Title: Cytochrome P450 (CYP2S1), Sus scrofa

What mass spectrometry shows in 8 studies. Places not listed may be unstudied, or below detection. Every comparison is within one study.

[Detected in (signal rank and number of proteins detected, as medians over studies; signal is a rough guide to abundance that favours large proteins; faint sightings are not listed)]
endometrium  no. 1600 of 5100 (1 study)
stomach fundus  no. 1100 of 2400 (1 study)
stomach pylorus  no. 1300 of 3000 (1 study)
pancreatic ductal organoids  no. 2400 of 8300 (1 study)
anterior pituitary cells  no. 2200 of 6400 (1 study)
breast  no. 1400 of 2200 (1 study)
lung  no. 2600 of 4600 (1 study)
lung  no. 3200 of 6100 (1 study)

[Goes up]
backfat of Ningxiang barrow pigs; 240 days vs 60 days of age: 1.4-fold (n=3)
backfat of Ningxiang barrow pigs; 360 days vs 60 days of age: 1.5-fold (n=3)